## NUDT9 – Nudix hydrolase 9 in Sus scrofa

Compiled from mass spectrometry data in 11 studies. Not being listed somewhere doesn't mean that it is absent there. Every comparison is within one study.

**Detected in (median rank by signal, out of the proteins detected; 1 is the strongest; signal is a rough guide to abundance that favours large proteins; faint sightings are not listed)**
• left ventricle [rank 1300 of 5000 (1 study)]
• right ventricle [rank 1400 of 5000 (1 study)]
• left atrium [rank 1500 of 5200 (1 study)]
• right atrium [rank 1600 of 5200 (1 study)]
• pancreatic ductal organoids [rank 2100 of 8300 (1 study)]
• lung [rank 2200 of 6100 (1 study)]
• pancreas [rank 2300 of 6500 (2 studies, 1700 to 2900)]
• skeletal muscle [rank 1700 of 3000 (1 study)]
• granulosa cells [rank 2100 of 4300 (1 study)]
• longissimus dorsi muscle [rank 2500 of 5100 (1 study)]
• cerebral cortex [rank 2500 of 4600 (1 study)]
• lung lower lobe [rank 2100 of 3200 (1 study)]
• lung upper lobe [rank 2000 of 2900 (1 study)]
• caudate nucleus [rank 3200 of 5100 (1 study)]
• anterior pituitary cells [rank 3800 of 6400 (1 study)]